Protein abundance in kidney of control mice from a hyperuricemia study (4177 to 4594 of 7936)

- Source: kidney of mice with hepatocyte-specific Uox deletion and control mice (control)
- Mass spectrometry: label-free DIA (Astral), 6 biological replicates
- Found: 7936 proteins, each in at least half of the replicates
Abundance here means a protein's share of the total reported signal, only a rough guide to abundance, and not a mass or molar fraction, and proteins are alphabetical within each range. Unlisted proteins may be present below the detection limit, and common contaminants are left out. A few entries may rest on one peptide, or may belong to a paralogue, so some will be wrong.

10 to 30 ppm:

| Gene | Description |
| --- | --- |
| Abca3 | Phospholipid-transporting ATPase ABCA3 |
| Acacb | Acetyl-CoA carboxylase 2 |
| Acp5 | Tartrate-resistant acid phosphatase type 5 |
| Adap2 | Arf-GAP with dual PH domain-containing protein 2 |
| Adpgk | ADP-dependent glucokinase |
| Ago1 | Protein argonaute-1 |
| Akap12 | A-kinase anchor protein 12 |
| Akap8 | A-kinase anchor protein 8 |
| Alg5 | Dolichyl-phosphate beta-glucosyltransferase |
| Ankrd13a | Ankyrin repeat domain-containing protein 13A |
| Antkmt | Adenine nucleotide translocase lysine N-methyltransferase |
| Apcs | Serum amyloid P-component |
| Aqr | RNA helicase aquarius |
| Arfip2 | Arfaptin-2 |
| Arhgap26 | Rho GTPase-activating protein 26 |
| Arhgef11 | Rho guanine nucleotide exchange factor 11 |
| Arhgef17 | Rho guanine nucleotide exchange factor 17 |
| Atg16l1 | Autophagy-related protein 16-1 |
| Atg3 | Ubiquitin-like-conjugating enzyme ATG3 |
| Atg5 | Autophagy protein 5 |
| Atxn2 | Ataxin-2 |
| AW551984 | AW551984 protein |
| B4galt1 | Beta-1,4-galactosyltransferase 1 |
| Bcap29 | B-cell receptor-associated protein 29 |
| Bcar1 | Breast cancer anti-estrogen resistance protein 1 |
| Bcat1 | Branched-chain-amino-acid aminotransferase, cytosolic |
| Bcl2l1 | Bcl-2-like protein 1 |
| Becn1 | Beclin-1 |
| Bloc1s2 | Biogenesis of lysosome-related organelles complex 1 subunit 2 |
| Bloc1s5 | Biogenesis of lysosome-related organelles complex 1 subunit 5 |
| Bnip1 | Vesicle transport protein SEC20 |
| Bnip3 | BCL2/adenovirus E1B 19 kDa protein-interacting protein 3 |
| Bpnt2 | Golgi-resident adenosine 3',5'-bisphosphate 3'-phosphatase |
| Braf | Serine/threonine-protein kinase B-raf |
| Brd2 | Bromodomain-containing protein 2 |
| Bspry | B box and SPRY domain-containing protein |
| Bst1 | ADP-ribosyl cyclase/cyclic ADP-ribose hydrolase 2 |
| C1qa | Complement C1q subcomponent subunit A |
| Camk2g | Calcium/calmodulin-dependent protein kinase type II subunit gamma |
| Carmil1 | F-actin-uncapping protein LRRC16A |
| Cavin3 | Caveolae-associated protein 3 |
| Ccdc6 | Coiled-coil domain-containing protein 6 |
| Ccdc9 | Coiled-coil domain-containing protein 9 |
| Ccdc91 | Coiled-coil domain-containing protein 91 |
| Cdk6 | Cyclin-dependent kinase 6 |
| Ces1e | Carboxylesterase 1E |
| Ces2e | Pyrethroid hydrolase Ces2e |
| Cfap418 | Cilia- and flagella-associated protein 418 |
| Champ1 | Chromosome alignment-maintaining phosphoprotein 1 |
| Chchd1 | Small ribosomal subunit protein mS37 |
| Chchd10 | CHCH domain-containing protein |
| Chchd5 | Coiled-coil-helix-coiled-coil-helix domain-containing protein 5 |
| Chkb | Choline/ethanolamine kinase |
| Chmp2a | Charged multivesicular body protein 2a |
| Clasp2 | CLIP-associating protein 2 |
| Clcc1 | Chloride channel CLIC-like protein 1 |
| Cldn8 | Claudin-8 |
| Cmah | Cytidine monophosphate-N-acetylneuraminic acid hydroxylase |
| Cmtr1 | Cap-specific mRNA (nucleoside-2'-O-)-methyltransferase 1 |
| Cnpy3 | Protein canopy homolog 3 |
| Cog6 | Conserved oligomeric Golgi complex subunit 6 |
| Cog7 | Conserved oligomeric Golgi complex subunit 7 |
| Cox16 | Cytochrome c oxidase assembly protein COX16 homolog, mitochondrial |
| Cpne2 | Copine-2 |
| Cps1 | Carbamoyl-phosphate synthase [ammonia], mitochondrial |
| Cript | Cysteine-rich PDZ-binding protein |
| Csnk1g3 | Casein kinase I isoform gamma-3 |
| Csnk2a2 | Casein kinase II subunit alpha' |
| Cstf2 | Cleavage stimulation factor subunit 2 |
| Cstf3 | Cleavage stimulation factor subunit 3 |
| Ctdsp1 | Carboxy-terminal domain RNA polymerase II polypeptide A small phosphatase 1 |
| Ctif | CBP80/20-dependent translation initiation factor |
| Cwc27 | Spliceosome-associated protein CWC27 homolog |
| Cwf19l1 | CWF19-like protein 1 |
| Cyba | Cytochrome b-245 light chain |
| Cyp2c23 | Cytochrome P450 2C44 |
| Cyp2j7 | Cytochrome P450, family 2, subfamily j, polypeptide 7 |
| Cyp4f13 | Cytochrome P450 CYP4F13 |
| Cyrib | CYFIP-related Rac1 interactor B |
| Dapk2 | Death-associated protein kinase 2 |
| Dctn5 | Dynactin subunit 5 |
| Dennd10 | DENN domain-containing protein 10 |
| Dhx30 | ATP-dependent RNA helicase DHX30 |
| Dlg3 | Disks large homolog 3 |
| Dmac2 | Distal membrane-arm assembly complex protein 2 |
| Dnajb12 | DnaJ homolog subfamily B member 12 |
| Dnajb4 | DnaJ homolog subfamily B member 4 |
| Dnajb6 | DnaJ homolog subfamily B member 6 |
| Dnajc2 | DnaJ homolog subfamily C member 2 |
| Dnajc30 | DnaJ homolog subfamily C member 30, mitochondrial |
| Dock5 | Dedicator of cytokinesis protein 5 |
| Dock8 | Dedicator of cytokinesis protein 8 |
| Dpf2 | Zinc finger protein ubi-d4 |
| Dph6 | Diphthine--ammonia ligase |
| Dpt | Dermatopontin |
| Dram2 | DNA damage-regulated autophagy modulator protein 2 |
| Drap1 | Dr1-associated corepressor |
| Dsp | Desmoplakin |
| Dus3l | tRNA-dihydrouridine(47) synthase [NAD(P)(+)]-like |
| Dusp28 | Dual specificity phosphatase 28 |
| Dut | Deoxyuridine 5'-triphosphate nucleotidohydrolase |
| Edem3 | ER degradation-enhancing alpha-mannosidase-like protein 3 |
| Eif2b2 | Translation initiation factor eIF2B subunit beta |
| Elp3 | Elongator complex protein 3 |
| Emc9 | ER membrane protein complex subunit 9 |
| Engase | Cytosolic endo-beta-N-acetylglucosaminidase |
| Eno3 | Beta-enolase |
| Erbb2 | Receptor tyrosine-protein kinase erbB-2 |
| Eri3 | ERI1 exoribonuclease 3 |
| Espn | Espin |
| Exosc3 | Exosome complex component RRP40 |
| Exosc6 | Exosome complex component MTR3 |
| F10 | Coagulation factor X |
| Fam107b | Protein FAM107B |
| Fam185a | Protein FAM185A |
| Fbxl15 | F-box/LRR-repeat protein 15 |
| Fbxo6 | F-box only protein 6 |
| Fdx2 | Ferredoxin-2, mitochondrial |
| Fhod1 | FH1/FH2 domain-containing protein 1 |
| Fmnl1 | Formin-like protein 1 |
| Fmr1 | Fragile X messenger ribonucleoprotein 1 |
| Fscn1 | Fascin |
| Fuca1 | Tissue alpha-L-fucosidase |
| gag | Gag protein |
| Gatc | Glutamyl-tRNA(Gln) amidotransferase subunit C, mitochondrial |
| Gchfr | GTP cyclohydrolase 1 feedback regulatory protein |
| Ggh | Gamma-glutamyl hydrolase |
| Ggt5 | Glutathione hydrolase 5 proenzyme |
| Gigyf2 | GRB10-interacting GYF protein 2 |
| Gng11 | Guanine nucleotide-binding protein G(I)/G(S)/G(O) subunit gamma-11 |
| Gnmt | Glycine N-methyltransferase |
| Gon4l | GON-4-like protein |
| Gosr1 | Golgi SNAP receptor complex member 1 |
| Gpkow | G-patch domain and KOW motifs-containing protein |
| Gsdme | Gasdermin-E |
| Gtf3c1 | General transcription factor 3C polypeptide 1 |
| Gtpbp4 | GTP-binding protein 4 |
| Gucy1b1 | Guanylate cyclase soluble subunit beta-1 |
| H2-Aa | H-2 class II histocompatibility antigen, A-B alpha chain |
| Hddc2 | 5'-deoxynucleotidase HDDC2 |
| Herpud1 | Homocysteine-responsive endoplasmic reticulum-resident ubiquitin-like domain member 1 protein |
| Hip1 | Huntingtin-interacting protein 1 |
| Hnf4a | Hepatocyte nuclear factor 4-alpha |
| Hsc70t | Heat shock protein Hsc70t |
| Hspbp1 | Hsp70-binding protein 1 |
| Ifi204 | Interferon-activable protein 204 |
| Ifi35 | Interferon-induced 35 kDa protein homolog |
| Igf1r | Insulin-like growth factor 1 receptor |
| Ighv1-55 | Immunoglobulin heavy variable 1-55 |
| Ighv1-69 | Immunoglobulin heavy variable 1-69 |
| Ighv10-3 | Immunoglobulin heavy variable V10-3 |
| Igkv3-12 | Immunoglobulin kappa variable 3-12 |
| Igkv4-55 | Immunoglobulin kappa variable 4-55 |
| Igkv4-57 | Immunoglobulin kappa variable 4-57 |
| Igkv6-29 | Immunoglobulin kappa chain variable 6-29 |
| Igkv7-33 | Ig kappa chain V-I region S107A |
| Igkv8-30 | Immunoglobulin kappa chain variable 8-30 |
| Igkv9-124 | Immunoglobulin kappa chain variable 9-124 |
| Ik | Protein Red |
| Ikbkg | NF-kappa-B essential modulator |
| Ilkap | Integrin-linked kinase-associated serine/threonine phosphatase 2C |
| Inpp1 | Inositol polyphosphate 1-phosphatase |
| Inpp5a | Inositol polyphosphate-5-phosphatase A |
| Ints3 | Integrator complex subunit 3 |
| Ipo4 | Importin-4 |
| Ipo9 | Importin-9 |
| Itpr3 | Inositol 1,4,5-trisphosphate-gated calcium channel ITPR3 |
| Itsn1 | Intersectin-1 |
| Iws1 | Protein IWS1 homolog |
| Jpt2 | Jupiter microtubule associated homolog 2 |
| Kank1 | KN motif and ankyrin repeat domains 1 |
| Khdrbs3 | KH domain-containing, RNA-binding, signal transduction-associated protein 3 |
| Kif3b | Kinesin-like protein KIF3B |
| Kifbp | KIF-binding protein |
| Kl | Klotho |
| Larp7 | La-related protein 7 |
| Limch1 | LIM and calponin homology domains-containing protein 1 |
| Lipt1 | Lipoyl amidotransferase LIPT1, mitochondrial |
| Lnpk | Endoplasmic reticulum junction formation protein lunapark |
| Lrrc8d | Volume-regulated anion channel subunit LRRC8D |
| Lsp1 | Lymphocyte-specific protein 1 |
| Ltbp4 | Latent-transforming growth factor beta-binding protein 4 |
| Mag | Myelin-associated glycoprotein |
| Man2b2 | Epididymis-specific alpha-mannosidase |
| Manbal | Protein MANBAL |
| Mapk9 | Mitogen-activated protein kinase 9 |
| Mapre3 | Microtubule-associated protein RP/EB family member 3 |
| Mark2 | Serine/threonine-protein kinase MARK2 |
| Mbd2 | Methyl-CpG-binding domain protein 2 |
| Mfap5 | Microfibrillar-associated protein 5 |
| Mfsd10 | Major facilitator superfamily domain-containing protein 10 |
| Micu1 | Calcium uptake protein 1, mitochondrial |
| Micu3 | Calcium uptake protein 3, mitochondrial |
| Misp3 | MISP family member 3 |
| Mospd2 | Motile sperm domain-containing protein 2 |
| Mrpl42 | Large ribosomal subunit protein mL42 |
| Mrps21 | Small ribosomal subunit protein bS21m |
| Mt1 | Metallothionein-1 |
| Mt2 | Metallothionein-2 |
| Mterf2 | Transcription termination factor 2, mitochondrial |
| Mtfr1l | Mitochondrial fission regulator 1-like |
| Mthfs | 5-formyltetrahydrofolate cyclo-ligase |
| Mtres1 | Mitochondrial transcription rescue factor 1 |
| Mtx3 | Metaxin |
| Muc1 | Mucin-1 |
| Mup3 | Major urinary protein 3 |
| Myd88 | Myeloid differentiation primary response protein MyD88 |
| Myo1e | Unconventional myosin-Ie |
| Myo1h | Unconventional myosin-Ih |
| Myo7a | Unconventional myosin-VIIa |
| Naa20 | N-alpha-acetyltransferase 20 |
| Nadk | NAD kinase |
| Ncam1 | Neural cell adhesion molecule 1 |
| Ncdn | Neurochondrin |
| Nectin1 | Nectin-1 |
| Nectin2 | Nectin-2 |
| Nelfa | Negative elongation factor A |
| Neo1 | Neogenin |
| Nfia | Nuclear factor 1 A-type |
| Npm3 | Nucleoplasmin-3 |
| Npr1 | Atrial natriuretic peptide receptor 1 |
| Nrip2 | Nuclear receptor-interacting protein 2 |
| Nsun7 | Putative methyltransferase NSUN7 |
| Nt5dc1 | 5'-nucleotidase domain-containing protein 1 |
| Nt5dc3 | 5'-nucleotidase domain-containing protein 3 |
| Ntn3 | Netrin-3 |
| Nub1 | NEDD8 ultimate buster 1 |
| Nubp1 | Cytosolic Fe-S cluster assembly factor NUBP1 |
| Nucb2 | Nucleobindin-2 |
| Nudcd1 | NudC domain-containing protein 1 |
| Nudt6 | Nucleoside diphosphate-linked moiety X motif 6 |
| Nup133 | Nuclear pore complex protein Nup133 |
| Nup214 | Nuclear pore complex protein Nup214 |
| Ogn | Mimecan |
| Osgep | tRNA N6-adenosine threonylcarbamoyltransferase |
| Ostc | Oligosaccharyltransferase complex subunit OSTC |
| P3h2 | Prolyl 3-hydroxylase 2 |
| Pacs1 | Phosphofurin acidic cluster sorting protein 1 |
| Palm3 | Paralemmin-3 |
| Paox | Peroxisomal N(1)-acetyl-spermine/spermidine oxidase |
| Pard3b | Partitioning defective 3 homolog B |
| Parp4 | Protein mono-ADP-ribosyltransferase PARP4 |
| Pdcl3 | Phosducin-like protein 3 |
| Pde4c | 3',5'-cyclic-AMP phosphodiesterase 4C |
| Pdp1 | [Pyruvate dehydrogenase [acetyl-transferring]]-phosphatase 1, mitochondrial |
| Pdpk1 | 3-phosphoinositide-dependent protein kinase 1 |
| Pdpr | Pyruvate dehydrogenase phosphatase regulatory subunit, mitochondrial |
| Pds5a | Sister chromatid cohesion protein PDS5 homolog A |
| Pelp1 | Proline-, glutamic acid- and leucine-rich protein 1 |
| Pes1 | Pescadillo homolog |
| Pex1 | Peroxisomal ATPase PEX1 |
| Pex3 | Peroxisomal biogenesis factor 3 |
| Pi4k2b | Phosphatidylinositol 4-kinase type 2-beta |
| Pigbos1 | MCG1034862 |
| Pin4 | Peptidyl-prolyl cis-trans isomerase NIMA-interacting 4 |
| Pithd1 | PITH domain-containing protein 1 |
| Plbd2 | Putative phospholipase B-like 2 |
| Plekhf1 | Pleckstrin homology domain-containing family F member 1 |
| Polr2l | DNA-directed RNA polymerases I, II, and III subunit RPABC5 |
| Pomp | Proteasome maturation protein |
| Ppih | Peptidyl-prolyl cis-trans isomerase H |
| Ppil2 | RING-type E3 ubiquitin-protein ligase PPIL2 |
| Ppp1r14a | Protein phosphatase 1 regulatory subunit 14A |
| Ppp4c | Serine/threonine-protein phosphatase 4 catalytic subunit |
| Prpf4 | U4/U6 small nuclear ribonucleoprotein Prp4 |
| Psmb10 | Proteasome subunit beta type-10 |
| Psmb9 | Proteasome subunit beta type-9 |
| Ptgis | Prostacyclin synthase |
| Ptpn1 | Tyrosine-protein phosphatase non-receptor type 1 |
| Ptprc | Receptor-type tyrosine-protein phosphatase C |
| Ptprg | Receptor-type tyrosine-protein phosphatase gamma |
| Ptprj | Receptor-type tyrosine-protein phosphatase eta |
| Ptrhd1 | Putative peptidyl-tRNA hydrolase PTRHD1 |
| Pxdn | Peroxidasin homolog |
| Pym1 | Partner of Y14 and mago |
| Q6LBV9 | Class II MHC E-beta 2 (d) gene exon 3 |
| Q8BPF4 | Globin family profile domain-containing protein |
| Q8C3W1 | Uncharacterized protein C1orf198 homolog |
| Qsox1 | Sulfhydryl oxidase 1 |
| Rab32 | Ras-related protein Rab-32 |
| Rab3d | Ras-related protein Rab-3D |
| Rab3il1 | Guanine nucleotide exchange factor for Rab-3A |
| Rab43 | Ras-related protein Rab-43 |
| Rab6b | Ras-related protein Rab-6B |
| Rap2c | Ras-related protein Rap-2c |
| Rbbp5 | Retinoblastoma-binding protein 5 |
| Rbm10 | RNA-binding protein 10 |
| Rbm22 | Pre-mRNA-splicing factor RBM22 |
| Rbms1 | RNA-binding motif, single-stranded-interacting protein 1 |
| Rcn3 | Reticulocalbin-3 |
| Rdh10 | Retinol dehydrogenase 10 |
| Reg3g | Regenerating islet-derived protein 3-gamma |
| Reps1 | RalBP1-associated Eps domain-containing protein 1 |
| Rfc2 | Replication factor C subunit 2 |
| Rfk | Riboflavin kinase |
| Rnf113a2 | Ring finger protein 113A2 |
| Rnf14 | E3 ubiquitin-protein ligase RNF14 |
| Rnf185 | E3 ubiquitin-protein ligase RNF185 |
| Rnf20 | E3 ubiquitin-protein ligase BRE1A |
| Rpa2 | Replication protein A 32 kDa subunit |
| Rptor | Regulatory-associated protein of mTOR |
| Rsl1d1 | Ribosomal L1 domain-containing protein 1 |
| Rusf1 | RUS family member 1 |
| S100a16 | Protein S100-A16 |
| Sars2 | Serine--tRNA ligase, mitochondrial |
| Scfd2 | Sec1 family domain-containing protein 2 |
| Scrn1 | Secernin-1 |
| Sdcbp | Syntenin-1 |
| Sdf2l1 | Stromal cell-derived factor 2-like protein 1 |
| Selenom | Selenoprotein M |
| Selenot | Thioredoxin reductase-like selenoprotein T |
| Septin6 | Septin-6 |
| Serpinb8 | Serpin B8 |
| Sf1 | Splicing factor 1 |
| Sf3b4 | Splicing factor 3B subunit 4 |
| Shc1 | SHC-transforming protein 1 |
| Shroom4 | Protein Shroom4 |
| Sigmar1 | Sigma non-opioid intracellular receptor 1 |
| Sirpa | Tyrosine-protein phosphatase non-receptor type substrate 1 |
| Skic3 | Superkiller complex protein 3 |
| Slc15a4 | Solute carrier family 15 member 4 |
| Slc25a23 | Mitochondrial adenyl nucleotide antiporter SLC25A23 |
| Slc25a25 | Mitochondrial adenyl nucleotide antiporter SLC25A25 |
| Slc25a46 | Mitochondrial outer membrane protein SLC25A46 |
| Slc26a4 | Pendrin |
| Slc27a3 | Long-chain fatty acid transport protein 3 |
| Slc29a3 | Equilibrative nucleoside transporter 3 |
| Slc2a9 | Solute carrier family 2, facilitated glucose transporter member 9 |
| Slc38a3 | Sodium-coupled neutral amino acid transporter 3 |
| Slc39a7 | Zinc transporter SLC39A7 |
| Slc5a3 | Sodium/myo-inositol cotransporter |
| Slco1a1 | Solute carrier organic anion transporter family member 1A1 |
| Slco2a1 | Solute carrier organic anion transporter family member 2A1 |
| Smap | Small acidic protein |
| Smarcd1 | SWI/SNF-related matrix-associated actin-dependent regulator of chromatin subfamily D member 1 |
| Smyd5 | Protein-lysine N-trimethyltransferase SMYD5 |
| Sntb1 | Beta-1-syntrophin |
| Snw1 | SNW domain-containing protein 1 |
| Spag7 | Sperm-associated antigen 7 |
| Spg21 | Maspardin |
| Srrm2 | Serine/arginine repetitive matrix protein 2 |
| St14 | Suppressor of tumorigenicity 14 protein homolog |
| Stambp | STAM-binding protein |
| Stim1 | Stromal interaction molecule 1 |
| Stk38 | Serine/threonine-protein kinase 38 |
| Strbp | Spermatid perinuclear RNA-binding protein |
| Stub1 | E3 ubiquitin-protein ligase CHIP |
| Stx16 | Syntaxin-16 |
| Sult1a1 | Sulfotransferase 1A1 |
| Sun1 | SUN domain-containing protein 1 |
| Supt16h | FACT complex subunit SPT16 |
| Swap70 | Switch-associated protein 70 |
| Syndig1 | Synapse differentiation inducing 1 |
| Synpo | Synaptopodin |
| Tacc1 | Transforming acidic coiled-coil-containing protein 1 |
| Taf15 | TATA-box binding protein associated factor 15 |
| Tbc1d24 | TBC1 domain family member 24 |
| Tefm | Transcription elongation factor, mitochondrial |
| Tgtp2 | T-cell-specific guanine nucleotide triphosphate-binding protein 2 |
| Thnsl1 | Threonine synthase-like 1 |
| Thsd1 | Thrombospondin type-1 domain-containing protein 1 |
| Thumpd3 | tRNA (guanine(6)-N(2))-methyltransferase THUMP3 |
| Tlcd1 | TLC domain-containing protein 1 |
| Tm7sf3 | Transmembrane 7 superfamily member 3 |
| Tmed3 | Transmembrane emp24 domain-containing protein 3 |
| Tmem102 | Transmembrane protein 102 |
| Tmem106a | Transmembrane protein 106A |
| Tmem141 | Transmembrane protein 141 |
| Tmem87a | Transmembrane protein 87A |
| Tmub1 | Transmembrane and ubiquitin-like domain-containing protein 1 |
| Tmx4 | Thioredoxin-related transmembrane protein 4 |
| Tomm40l | Mitochondrial import receptor subunit TOM40B |
| Tor1aip2 | Torsin-1A-interacting protein 2 |
| Tpcn1 | Two pore calcium channel protein 1 |
| Tradd | Tumor necrosis factor receptor type 1-associated DEATH domain protein |
| Traf4 | TNF receptor-associated factor 4 |
| Trappc10 | Trafficking protein particle complex subunit 10 |
| Trip10 | Cdc42-interacting protein 4 |
| Tsc2 | Tuberin |
| Tspan14 | Tetraspanin-14 |
| Tspan33 | Tetraspanin-33 |
| Tsr2 | Pre-rRNA-processing protein TSR2 homolog |
| Ttc19 | Tetratricopeptide repeat protein 19, mitochondrial |
| Ttc39c | Tetratricopeptide repeat protein 39C |
| Ttc7a | Tetratricopeptide repeat protein 7A |
| Ttn | Titin |
| Txnip | Thioredoxin-interacting protein |
| Ube2e3 | Ubiquitin-conjugating enzyme E2 E3 |
| Ube2g2 | Ubiquitin-conjugating enzyme E2 G2 |
| Ube2q1 | Ubiquitin-conjugating enzyme E2 Q1 |
| Ube4b | Ubiquitin conjugation factor E4 B |
| Ubfd1 | Ubiquitin domain-containing protein UBFD1 |
| Ubr1 | E3 ubiquitin-protein ligase UBR1 |
| Ubxn4 | UBX domain-containing protein 4 |
| Upb1 | Beta-ureidopropionase |
| Uqcc2 | Ubiquinol-cytochrome c reductase complex assembly factor 2 |
| Uqcc3 | Ubiquinol-cytochrome-c reductase complex assembly factor 3 |
| Usp19 | Ubiquitin carboxyl-terminal hydrolase 19 |
| Usp39 | Ubiquitin carboxyl-terminal hydrolase 39 |
| Vasn | Vasorin |
| Vcam1 | Vascular cell adhesion protein 1 |
| Vcpip1 | Deubiquitinating protein VCPIP1 |
| Vps33b | Vacuolar protein sorting-associated protein 33B |
| Vps8 | Vacuolar protein sorting-associated protein 8 homolog |
| Vrk1 | Serine/threonine-protein kinase VRK1 |
| Washc1 | WASH complex subunit 1 |
| Wdr72 | WD repeat-containing protein 72 |
| Xpo5 | Exportin-5 |
| Yipf4 | Protein YIPF4 |
| Zbtb9 | Zinc finger and BTB domain-containing protein 9 |
| Zc3h18 | Zinc finger CCCH domain-containing protein 18 |
| Zfpl1 | Zinc finger protein-like 1 |
| Zfr | Zinc finger RNA-binding protein |
| Zgrf1 | 5'-3' DNA helicase ZGRF1 |
| Zmiz1 | Zinc finger MIZ domain-containing protein 1 |
| Znf326 | DBIRD complex subunit ZNF326 |
| Znf706 | Zinc finger protein 706 |
| Znfx1 | NFX1-type zinc finger-containing protein 1 |